== Os11g0592200 protein (Os11g0592200) in Oryza sativa ==

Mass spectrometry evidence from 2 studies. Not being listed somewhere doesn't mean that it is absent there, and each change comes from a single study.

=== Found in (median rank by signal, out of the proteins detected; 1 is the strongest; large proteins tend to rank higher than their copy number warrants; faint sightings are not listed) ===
- leaf; rank 2600 of 7700 (2 studies, 900 to 4300)
- seed; rank 2300 of 6000 (1 study)

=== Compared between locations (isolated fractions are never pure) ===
- Oryza sativa | seed vs leaf | 2.1-fold higher (n=3)